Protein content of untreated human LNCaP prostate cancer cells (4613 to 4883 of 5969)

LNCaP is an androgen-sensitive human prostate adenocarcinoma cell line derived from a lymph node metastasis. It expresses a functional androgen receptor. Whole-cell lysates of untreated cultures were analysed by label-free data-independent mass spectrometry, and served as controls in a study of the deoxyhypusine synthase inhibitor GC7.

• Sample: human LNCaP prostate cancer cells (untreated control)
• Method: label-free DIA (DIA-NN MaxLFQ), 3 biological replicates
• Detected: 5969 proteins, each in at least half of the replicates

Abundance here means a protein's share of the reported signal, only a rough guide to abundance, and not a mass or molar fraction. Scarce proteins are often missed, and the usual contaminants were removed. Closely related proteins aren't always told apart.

REPIN1 (DNA-binding protein REPIN1) [Q9BWE0]: 14 ppm; RXRA/RXRB (Retinoic acid receptor RXR-alpha) [P19793]: 14 ppm; GPX8 (Probable glutathione peroxidase 8) [Q8TED1]: 14 ppm; NR3C1 (Glucocorticoid receptor) [P04150]: 14 ppm, seen in 2 of 3; CENPF (Centromere protein F) [P49454]: 14 ppm; ADA (Adenosine deaminase) [P00813]: 14 ppm; CNOT11 (CCR4-NOT transcription complex subunit 11) [Q9UKZ1]: 14 ppm; FKBP9 (Peptidyl-prolyl cis-trans isomerase FKBP9) [O95302]: 14 ppm; GPSM1 (G-protein-signaling modulator 1) [Q86YR5]: 14 ppm; TBC1D13 (TBC1 domain family member 13) [Q9NVG8]: 14 ppm; OGFOD3 (2-oxoglutarate and iron-dependent oxygenase domain-containing protein 3) [Q6PK18]: 14 ppm; CAMKK2 (Calcium/calmodulin-dependent protein kinase kinase 2) [Q96RR4]: 14 ppm; CYHR1 (Cysteine and histidine-rich protein 1) [Q6ZMK1]: 14 ppm; C1D (Nuclear nucleic acid-binding protein C1D) [Q13901]: 14 ppm; SCAF1 (Splicing factor, arginine/serine-rich 19) [Q9H7N4]: 14 ppm.
FOXO3 (Forkhead box protein O3) [O43524]: 14 ppm; STAG1 (Cohesin subunit SA-1) [Q8WVM7]: 14 ppm; SDHD (Succinate dehydrogenase [ubiquinone] cytochrome b small subunit, mitochondrial) [O14521]: 14 ppm; PARS2 (Probable proline--tRNA ligase, mitochondrial) [Q7L3T8]: 14 ppm; BRD7 (Bromodomain-containing protein 7) [Q9NPI1]: 14 ppm; SCFD2 (Sec1 family domain-containing protein 2) [Q8WU76]: 14 ppm; P4HTM (Transmembrane prolyl 4-hydroxylase) [Q9NXG6]: 14 ppm; EHF (ETS homologous factor) [Q9NZC4]: 14 ppm; NXT1 (NTF2-related export protein 1) [Q9UKK6]: 14 ppm; SGTB (Small glutamine-rich tetratricopeptide repeat-containing protein beta) [Q96EQ0]: 14 ppm; FAIM (Fas apoptotic inhibitory molecule 1) [Q9NVQ4]: 14 ppm; NADSYN1 (Glutamine-dependent NAD(+) synthetase) [Q6IA69]: 14 ppm; CTU2 (Cytoplasmic tRNA 2-thiolation protein 2) [Q2VPK5]: 14 ppm; MTHFSD (Methenyltetrahydrofolate synthase domain-containing protein) [Q2M296]: 14 ppm; FERMT1 (Fermitin family homolog 1) [Q9BQL6]: 14 ppm.
TRIM21 (E3 ubiquitin-protein ligase TRIM21) [P19474]: 14 ppm; TMEM30A (Cell cycle control protein 50A) [Q9NV96]: 14 ppm; SMG5 (Nonsense-mediated mRNA decay factor SMG5) [Q9UPR3]: 14 ppm; WWP2 (NEDD4-like E3 ubiquitin-protein ligase WWP2) [O00308]: 14 ppm; ADAMTS1 (A disintegrin and metalloproteinase with thrombospondin motifs 1) [Q9UHI8]: 14 ppm; COL6A1 (Collagen alpha-1(VI) chain) [P12109]: 14 ppm; BRD3 (Bromodomain-containing protein 3) [Q15059]: 14 ppm; KLHL9 (Kelch-like protein 9) [Q9P2J3]: 14 ppm; KIF21A (Kinesin-like protein KIF21A) [Q7Z4S6]: 14 ppm; STX10 (Syntaxin-10) [O60499]: 14 ppm; TREX1 (Three-prime repair exonuclease 1) [Q9NSU2]: 14 ppm; DOP1B (Protein DOP1B) [Q9Y3R5]: 14 ppm; TGS1 (Trimethylguanosine synthase) [Q96RS0]: 14 ppm; UQCC2 (Ubiquinol-cytochrome c reductase complex assembly factor 2) [Q9BRT2]: 14 ppm; YTHDF1 (YTH domain-containing family protein 1) [Q9BYJ9]: 14 ppm.
TRMT11 (tRNA (guanine(10)-N(2))-methyltransferase TRMT11) [Q7Z4G4]: 14 ppm; NAXD (ATP-dependent (S)-NAD(P)H-hydrate dehydratase) [Q8IW45]: 14 ppm; RXRB (Retinoic acid receptor RXR-beta) [P28702]: 14 ppm; SORBS3 (Vinexin) [O60504]: 14 ppm, seen in 2 of 3; RIOK2 (Serine/threonine-protein kinase RIO2) [Q9BVS4]: 14 ppm; KLHL22 (Kelch-like protein 22) [Q53GT1]: 14 ppm; CRLF3 (Cytokine receptor-like factor 3) [Q8IUI8]: 14 ppm; MRPL57 (Large ribosomal subunit protein mL63) [Q9BQC6]: 14 ppm; SPECC1 (Cytospin-B) [Q5M775]: 14 ppm; DMAC1 (Distal membrane-arm assembly complex protein 1) [Q96GE9]: 14 ppm; ADGRE5 (Adhesion G protein-coupled receptor E5) [P48960]: 14 ppm; MAST3 (Microtubule-associated serine/threonine-protein kinase 3) [O60307]: 14 ppm; EOGT (EGF domain-specific O-linked N-acetylglucosamine transferase) [Q5NDL2]: 14 ppm; BORCS6 (BLOC-1-related complex subunit 6) [Q96GS4]: 14 ppm; ZNHIT6 (Box C/D snoRNA protein 1) [Q9NWK9]: 14 ppm.
ZC3H11B/ZC3H11A (Zinc finger CCCH domain-containing protein 11B) [A0A1B0GTU1]: 14 ppm; APLP2 (Amyloid beta precursor like protein 2) [Q06481]: 13 ppm; PLEKHH3 (Pleckstrin homology domain-containing family H member 3) [Q7Z736]: 13 ppm; PCF11 (Pre-mRNA cleavage complex 2 protein Pcf11) [O94913]: 13 ppm; MRPS6 (Small ribosomal subunit protein bS6m) [P82932]: 13 ppm; CKAP2 (Cytoskeleton-associated protein 2) [Q8WWK9]: 13 ppm; BACC1 (BPTF-associated chromatin complex component 1) [Q8IXM2]: 13 ppm; TAOK2 (Serine/threonine-protein kinase TAO2) [Q9UL54]: 13 ppm; CDIPT (CDP-diacylglycerol--inositol 3-phosphatidyltransferase) [O14735]: 13 ppm; PACSIN1 (Protein kinase C and casein kinase substrate in neurons protein 1) [Q9BY11]: 13 ppm; TGOLN2 (Trans-Golgi network integral membrane protein 2) [O43493]: 13 ppm; BCL10 (B-cell lymphoma/leukemia 10) [O95999]: 13 ppm; MRPS10 (Small ribosomal subunit protein uS10m) [P82664]: 13 ppm; SORT1 (Sortilin) [Q99523]: 13 ppm; EXT2 (Exostosin-2) [Q93063]: 13 ppm.
ZNF217 (Zinc finger protein 217) [O75362]: 13 ppm; XYLB (Xylulose kinase) [O75191]: 13 ppm; DPH2 (2-(3-amino-3-carboxypropyl)histidine synthase subunit 2) [Q9BQC3]: 13 ppm; MOSPD2 (Motile sperm domain-containing protein 2) [Q8NHP6]: 13 ppm; TUBGCP6 (Gamma-tubulin complex component 6) [Q96RT7]: 13 ppm; ATP7A (Copper-transporting ATPase 1) [Q04656]: 13 ppm; METTL2B (tRNA N(3)-cytidine methyltransferase METTL2B) [Q6P1Q9]: 13 ppm; MBD3 (Methyl-CpG-binding domain protein 3) [O95983]: 13 ppm; ORC4 (Origin recognition complex subunit 4) [O43929]: 13 ppm; PLEKHG3 (Pleckstrin homology domain-containing family G member 3) [A1L390]: 13 ppm; PIP4P2 (Type 2 phosphatidylinositol 4,5-bisphosphate 4-phosphatase) [Q8N4L2]: 13 ppm; RMC1 (Regulator of MON1-CCZ1 complex) [Q96DM3]: 13 ppm; MGMT (Methylated-DNA--protein-cysteine methyltransferase) [P16455]: 13 ppm; CDKN1A (Cyclin-dependent kinase inhibitor 1) [P38936]: 13 ppm; PDLIM2 (PDZ and LIM domain protein 2) [Q96JY6]: 13 ppm.
DNAJB6 (DnaJ homolog subfamily B member 6) [O75190]: 13 ppm; MORC3 (MORC family CW-type zinc finger protein 3) [Q14149]: 13 ppm; FAT3 (Protocadherin Fat 3) [Q8TDW7]: 13 ppm; CORO2A (Coronin-2A) [Q92828]: 13 ppm; CCDC85C (Coiled-coil domain-containing protein 85C) [A6NKD9]: 13 ppm; SMC6 (Structural maintenance of chromosomes protein 6) [Q96SB8]: 13 ppm; CPSF4 (Cleavage and polyadenylation specificity factor subunit 4) [O95639]: 13 ppm; MDP1 (Magnesium-dependent phosphatase 1) [Q86V88]: 13 ppm; CADM4 (Cell adhesion molecule 4) [Q8NFZ8]: 13 ppm; CRELD1 (Protein disulfide isomerase CRELD1) [Q96HD1]: 13 ppm; TAF7 (Transcription initiation factor TFIID subunit 7) [Q15545]: 13 ppm; DLGAP4 (Disks large-associated protein 4) [Q9Y2H0]: 13 ppm; TRIM46 (Tripartite motif-containing protein 46) [Q7Z4K8]: 13 ppm, seen in 2 of 3; NMT2 (Glycylpeptide N-tetradecanoyltransferase 2) [O60551]: 13 ppm; DIP2A (Disco-interacting protein 2 homolog A) [Q14689]: 13 ppm.
CCDC50 (Coiled-coil domain-containing protein 50) [Q8IVM0]: 13 ppm; BABAM1 (BRISC and BRCA1-A complex member 1) [Q9NWV8]: 13 ppm; SPC24 (Kinetochore protein Spc24) [Q8NBT2]: 13 ppm; TMUB1 (Transmembrane and ubiquitin-like domain-containing protein 1) [Q9BVT8]: 13 ppm; LAMA5 (Laminin subunit alpha-5) [O15230]: 13 ppm; SETD1A (Histone-lysine N-methyltransferase SETD1A) [O15047]: 13 ppm; GPR107 (Protein GPR107) [Q5VW38]: 13 ppm; FTSJ1 (tRNA (cytidine(32)/guanosine(34)-2'-O)-methyltransferase) [Q9UET6]: 13 ppm; PRCP (Lysosomal Pro-X carboxypeptidase) [P42785]: 13 ppm; RNF31 (E3 ubiquitin-protein ligase RNF31) [Q96EP0]: 13 ppm; TRAPPC12 (Trafficking protein particle complex subunit 12) [Q8WVT3]: 13 ppm; ERCC1 (DNA excision repair protein ERCC-1) [P07992]: 13 ppm; LRRC26 (Leucine-rich repeat-containing protein 26) [Q2I0M4]: 13 ppm; USP3 (Ubiquitin carboxyl-terminal hydrolase 3) [Q9Y6I4]: 13 ppm; ARSA (Arylsulfatase A) [P15289]: 13 ppm.
ATR (Serine/threonine-protein kinase ATR) [Q13535]: 13 ppm; THAP11 (THAP domain-containing protein 11) [Q96EK4]: 13 ppm; EPHA7 (Ephrin type-A receptor 7) [Q15375]: 13 ppm; AKAP8 (A-kinase anchor protein 8) [O43823]: 13 ppm; GEMIN8 (Gem-associated protein 8) [Q9NWZ8]: 13 ppm; SFSWAP (Splicing factor, suppressor of white-apricot homolog) [Q12872]: 13 ppm; MAU2 (MAU2 chromatid cohesion factor homolog) [Q9Y6X3]: 13 ppm; RAD17 (Cell cycle checkpoint protein RAD17) [O75943]: 13 ppm; ARHGEF37 (Rho guanine nucleotide exchange factor 37) [A1IGU5]: 13 ppm; LETMD1 (LETM1 domain-containing protein 1) [Q6P1Q0]: 13 ppm; MTFR1L (Mitochondrial fission regulator 1-like) [Q9H019]: 13 ppm; SMPD2 (Sphingomyelin phosphodiesterase 2) [O60906]: 13 ppm; TP53I3 (Quinone oxidoreductase PIG3) [Q53FA7]: 13 ppm, seen in 2 of 3; CASTOR2 (Cytosolic arginine sensor for mTORC1 subunit 2) [A6NHX0]: 13 ppm; ZBTB7B (Zinc finger and BTB domain-containing protein 7B) [O15156]: 13 ppm.
DSN1 (Kinetochore-associated protein DSN1 homolog) [Q9H410]: 13 ppm; ZDHHC20 (Palmitoyltransferase ZDHHC20) [Q5W0Z9]: 13 ppm; CDAN1 (Codanin-1) [Q8IWY9]: 13 ppm; POLR2G (DNA-directed RNA polymerase II subunit RPB7) [P62487]: 13 ppm; MED15 (Mediator of RNA polymerase II transcription subunit 15) [Q96RN5]: 13 ppm; PHC2 (Polyhomeotic-like protein 2) [Q8IXK0]: 13 ppm; PPCDC (Phosphopantothenoylcysteine decarboxylase) [Q96CD2]: 13 ppm; TMC4 (Voltage-gated chloride channel TMC4) [Q7Z404]: 13 ppm; CCNDBP1 (Cyclin-D1-binding protein 1) [O95273]: 13 ppm; CNOT6L (CCR4-NOT transcription complex subunit 6-like) [Q96LI5]: 13 ppm; B4GALT7 (Beta-1,4-galactosyltransferase 7) [Q9UBV7]: 13 ppm; KATNA1 (Katanin p60 ATPase-containing subunit A1) [O75449]: 13 ppm; RFX5 (DNA-binding protein RFX5) [P48382]: 13 ppm; RABGEF1 (Rab5 GDP/GTP exchange factor) [Q9UJ41]: 12 ppm; WDR46 (WD repeat-containing protein 46) [O15213]: 12 ppm.
ZNF24 (Zinc finger protein 24) [P17028]: 12 ppm; HPS3 (BLOC-2 complex member HPS3) [Q969F9]: 12 ppm; ATG5 (Autophagy protein 5) [Q9H1Y0]: 12 ppm; NCOA7 (Nuclear receptor coactivator 7) [Q8NI08]: 12 ppm; OXR1 (Oxidation resistance protein 1) [Q8N573]: 12 ppm; DSCC1 (Sister chromatid cohesion protein DCC1) [Q9BVC3]: 12 ppm; SDF2 (Stromal cell-derived factor 2) [Q99470]: 12 ppm; CCDC25 (Coiled-coil domain-containing protein 25) [Q86WR0]: 12 ppm; HSD3B7 (3 beta-hydroxysteroid dehydrogenase type 7) [Q9H2F3]: 12 ppm; MAP3K5 (Mitogen-activated protein kinase kinase kinase 5) [Q99683]: 12 ppm, seen in 2 of 3; LAMA3 (Laminin subunit alpha-3) [Q16787]: 12 ppm; C2CD2L (Phospholipid transfer protein C2CD2L) [O14523]: 12 ppm; KIF1B (Kinesin-like protein KIF1B) [O60333]: 12 ppm; NEK7 (Serine/threonine-protein kinase Nek7) [Q8TDX7]: 12 ppm; LDLR (Low-density lipoprotein receptor) [P01130]: 12 ppm.
SAMD4B (Protein Smaug homolog 2) [Q5PRF9]: 12 ppm; TMEM186 (Transmembrane protein 186) [Q96B77]: 12 ppm; ENPP4 (Bis(5'-adenosyl)-triphosphatase ENPP4) [Q9Y6X5]: 12 ppm; ADARB1 (Double-stranded RNA-specific editase 1) [P78563]: 12 ppm; NSRP1 (Nuclear speckle splicing regulatory protein 1) [Q9H0G5]: 12 ppm; HPN (Serine protease hepsin) [P05981]: 12 ppm; ARL6IP6 (ADP-ribosylation factor-like protein 6-interacting protein 6) [Q8N6S5]: 12 ppm; ANKS1A (Ankyrin repeat and SAM domain-containing protein 1A) [Q92625]: 12 ppm; NUSAP1 (Nucleolar and spindle-associated protein 1) [Q9BXS6]: 12 ppm; MADD (MAP kinase-activating death domain protein) [Q8WXG6]: 12 ppm; MTRR (Methionine synthase reductase) [Q9UBK8]: 12 ppm; CDK5RAP2 (CDK5 regulatory subunit-associated protein 2) [Q96SN8]: 12 ppm; ISCA1 (Iron-sulfur cluster assembly 1 homolog, mitochondrial) [Q9BUE6]: 12 ppm; TANGO6 (Transport and Golgi organization protein 6 homolog) [Q9C0B7]: 12 ppm; PCDH1 (Protocadherin-1) [Q08174]: 12 ppm.
NOM1 (Nucleolar MIF4G domain-containing protein 1) [Q5C9Z4]: 12 ppm; NAALADL2 (Inactive N-acetylated-alpha-linked acidic dipeptidase-like protein 2) [Q58DX5]: 12 ppm; WDR76 (WD repeat-containing protein 76) [Q9H967]: 12 ppm; SGPP1 (Sphingosine-1-phosphate phosphatase 1) [Q9BX95]: 12 ppm; TRIM27 (Zinc finger protein RFP) [P14373]: 12 ppm; CHAC2 (Glutathione-specific gamma-glutamylcyclotransferase 2) [Q8WUX2]: 12 ppm; SLC11A2 (Natural resistance-associated macrophage protein 2) [P49281]: 12 ppm; DUS1L (tRNA-dihydrouridine(16/17) synthase [NAD(P)(+)]-like) [Q6P1R4]: 12 ppm; UGT2B11/UGT2B17/UGT2B15 (UDP-glucuronosyltransferase 2B11) [O75310]: 12 ppm; MCCC1 (Methylcrotonoyl-CoA carboxylase subunit alpha, mitochondrial) [Q96RQ3]: 12 ppm; NOL8 (Nucleolar protein 8) [Q76FK4]: 12 ppm; PTPN9 (Tyrosine-protein phosphatase non-receptor type 9) [P43378]: 12 ppm; ATP11C (Phospholipid-transporting ATPase IG) [Q8NB49]: 12 ppm; CEP192 (Centrosomal protein of 192 kDa) [Q8TEP8]: 12 ppm; LDB1 (LIM domain-binding protein 1) [Q86U70]: 12 ppm.
NCS1 (Neuronal calcium sensor 1) [P62166]: 12 ppm; KIN (DNA/RNA-binding protein KIN17) [O60870]: 12 ppm; KIF13B (Kinesin-like protein KIF13B) [Q9NQT8]: 12 ppm; DIS3L2 (DIS3-like exonuclease 2) [Q8IYB7]: 12 ppm; NIBAN1 (Protein Niban 1) [Q9BZQ8]: 12 ppm; IRAK4 (Interleukin-1 receptor-associated kinase 4) [Q9NWZ3]: 12 ppm; HMCES (Abasic site processing protein HMCES) [Q96FZ2]: 12 ppm; CHD1 (Chromodomain-helicase-DNA-binding protein 1) [O14646]: 12 ppm; FBXL8 (F-box/LRR-repeat protein 8) [Q96CD0]: 12 ppm; DNAJB14 (DnaJ homolog subfamily B member 14) [Q8TBM8]: 12 ppm; PLEKHA6 (Pleckstrin homology domain-containing family A member 6) [Q9Y2H5]: 12 ppm; PHF10 (PHD finger protein 10) [Q8WUB8]: 12 ppm; PLEKHA7 (Pleckstrin homology domain-containing family A member 7) [Q6IQ23]: 12 ppm; DHX35 (Probable ATP-dependent RNA helicase DHX35) [Q9H5Z1]: 12 ppm; DOCK5 (Dedicator of cytokinesis protein 5) [Q9H7D0]: 12 ppm.
VEZT (Vezatin) [Q9HBM0]: 12 ppm; GTPBP8 (GTP-binding protein 8) [Q8N3Z3]: 12 ppm; GATC (Glutamyl-tRNA(Gln) amidotransferase subunit C, mitochondrial) [O43716]: 12 ppm; CBLL1 (E3 ubiquitin-protein ligase Hakai) [Q75N03]: 12 ppm; TMEM120A (Transmembrane protein 120A) [Q9BXJ8]: 12 ppm; PDZD11 (PDZ domain-containing protein 11) [Q5EBL8]: 12 ppm; TXN2 (Thioredoxin, mitochondrial) [Q99757]: 12 ppm; MAGEC1 (Melanoma-associated antigen C1) [O60732]: 12 ppm; LRCH4 (Leucine-rich repeat and calponin homology domain-containing protein 4) [O75427]: 12 ppm; SLC29A2 (Equilibrative nucleoside transporter 2) [Q14542]: 12 ppm; FCF1 (rRNA-processing protein FCF1 homolog) [Q9Y324]: 12 ppm; FSCN1 (Fascin) [Q16658]: 12 ppm; CTDSPL2 (CTD small phosphatase-like protein 2) [Q05D32]: 12 ppm; TUBA8 (Tubulin alpha-8 chain) [Q9NY65]: 12 ppm; CDKAL1 (Threonylcarbamoyladenosine tRNA methylthiotransferase) [Q5VV42]: 12 ppm.
COX7A2L (Cytochrome c oxidase subunit 7A2-like, mitochondrial) [O14548]: 12 ppm; MIS12 (Protein MIS12 homolog) [Q9H081]: 12 ppm; OSBPL5 (Oxysterol-binding protein-related protein 5) [Q9H0X9]: 12 ppm; KIAA1671 (Uncharacterized protein KIAA1671) [Q9BY89]: 12 ppm; UACA (Uveal autoantigen with coiled-coil domains and ankyrin repeats) [Q9BZF9]: 12 ppm; AGTPBP1 (Cytosolic carboxypeptidase 1) [Q9UPW5]: 12 ppm; COMMD7 (COMM domain-containing protein 7) [Q86VX2]: 12 ppm; GLIPR2 (Golgi-associated plant pathogenesis-related protein 1) [Q9H4G4]: 12 ppm; PTPN2 (Tyrosine-protein phosphatase non-receptor type 2) [P17706]: 12 ppm; ENGASE (Cytosolic endo-beta-N-acetylglucosaminidase) [Q8NFI3]: 12 ppm; DHX33 (ATP-dependent RNA helicase DHX33) [Q9H6R0]: 12 ppm; BLOC1S4 (Biogenesis of lysosome-related organelles complex 1 subunit 4) [Q9NUP1]: 12 ppm; TMEM131 (Transmembrane protein 131) [Q92545]: 12 ppm; SLC35F2 (Solute carrier family 35 member F2) [Q8IXU6]: 12 ppm; UNC119 (Protein unc-119 homolog A) [Q13432]: 12 ppm.
MED12 (Mediator of RNA polymerase II transcription subunit 12) [Q93074]: 12 ppm; SLC43A1 (Large neutral amino acids transporter small subunit 3) [O75387]: 12 ppm; SIPA1 (Signal-induced proliferation-associated protein 1) [Q96FS4]: 12 ppm; CBL (E3 ubiquitin-protein ligase CBL) [P22681]: 12 ppm; TBL1XR1 (F-box-like/WD repeat-containing protein TBL1XR1) [Q9BZK7]: 12 ppm; ZCCHC3 (Zinc finger CCHC domain-containing protein 3) [Q9NUD5]: 12 ppm; C2orf49 (Ashwin) [Q9BVC5]: 12 ppm; FN3KRP (Ketosamine-3-kinase) [Q9HA64]: 12 ppm; RAB11FIP5 (Rab11 family-interacting protein 5) [Q9BXF6]: 12 ppm; RABEP2 (Rab GTPase-binding effector protein 2) [Q9H5N1]: 12 ppm; AURKA (Aurora kinase A) [O14965]: 11 ppm; ZGPAT (Zinc finger CCCH-type with G patch domain-containing protein) [Q8N5A5]: 11 ppm; TARBP1 (tRNA (guanosine(18)-2'-O)-methyltransferase TARBP1) [Q13395]: 11 ppm; TUBB1 (Tubulin beta-1 chain) [Q9H4B7]: 11 ppm; SLC67A1 (Solute carrier family 67 member A1) [Q96BI1]: 11 ppm.
KCMF1 (E3 ubiquitin-protein ligase KCMF1) [Q9P0J7]: 11 ppm; IKBKG (NF-kappa-B essential modulator) [Q9Y6K9]: 11 ppm; RNF34 (E3 ubiquitin-protein ligase RNF34) [Q969K3]: 11 ppm, seen in 2 of 3; TRIOBP (TRIO and F-actin-binding protein) [Q9H2D6]: 11 ppm; TOP3B (DNA topoisomerase 3-beta-1) [O95985]: 11 ppm; MTMR2 (Phosphatidylinositol-3,5-bisphosphate 3-phosphatase MTMR2) [Q13614]: 11 ppm; PI4K2B (Phosphatidylinositol 4-kinase type 2-beta) [Q8TCG2]: 11 ppm; MAP4K4 (Mitogen-activated protein kinase kinase kinase kinase 4) [O95819]: 11 ppm; SMARCD1 (SWI/SNF-related matrix-associated actin-dependent regulator of chromatin subfamily D member 1) [Q96GM5]: 11 ppm; TMEM128 (Transmembrane protein 128) [Q5BJH2]: 11 ppm, seen in 2 of 3; FADD (FAS-associated death domain protein) [Q13158]: 11 ppm; POLE (DNA polymerase epsilon catalytic subunit A) [Q07864]: 11 ppm; DPP8 (Dipeptidyl peptidase 8) [Q6V1X1]: 11 ppm; MED25 (Mediator of RNA polymerase II transcription subunit 25) [Q71SY5]: 11 ppm; PDZD8 (PDZ domain-containing protein 8) [Q8NEN9]: 11 ppm.
DGLUCY (D-glutamate cyclase, mitochondrial) [Q7Z3D6]: 11 ppm.